== CELE_T06D8.9 – Store-operated calcium entry-associated regulatory factor in Caenorhabditis elegans [Q22254] ==

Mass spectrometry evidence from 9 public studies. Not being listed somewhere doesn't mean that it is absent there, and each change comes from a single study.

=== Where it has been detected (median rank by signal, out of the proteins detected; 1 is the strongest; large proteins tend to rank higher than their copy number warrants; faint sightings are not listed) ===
gonad: rank 1500 of 2700 (1 study)
young adult: rank 2400 of 5400 (1 study)
whole body: rank 2400 of 5000 (2 studies, 1900 to 3000)
whole animal: rank 3600 of 5500 (2 studies, 3400 to 3800)

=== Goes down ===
UV-B (60 mJ/cm2, 6 h) vs mock treatment — whole L1 larvae of Caenorhabditis elegans lin-52(n771) mutants — 2.4-fold (n=5)

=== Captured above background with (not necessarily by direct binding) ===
SUTU-7::TurboID pull-down vs rab-3 promoter TurboID control pull-down — streptavidin pull-downs from whole-worm lysates of Caenorhabditis elegans — 7.2-fold (n=3)
SUTU-7::TurboID pull-down in maco-1 mutant vs SEC-61.B TurboID control — streptavidin pull-downs of biotinylated proteins from whole L4/young adult Caenorhabditis elegans MP3 strain — 2.6-fold (n=3)